Bos taurus Thyroglobulin (TG)

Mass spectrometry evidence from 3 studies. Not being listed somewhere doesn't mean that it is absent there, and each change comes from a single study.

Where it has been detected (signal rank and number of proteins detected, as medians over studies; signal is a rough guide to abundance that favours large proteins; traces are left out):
• blood serum — #170 of 400 (1 study)

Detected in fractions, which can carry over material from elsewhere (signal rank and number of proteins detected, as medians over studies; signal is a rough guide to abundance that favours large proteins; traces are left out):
• fetal bovine serum, small extracellular vesicles — #20 of 800 (1 study)
• BL20 cells, extracellular vesicles (Bos taurus with Theileria annulata) — #210 of 810 (1 study)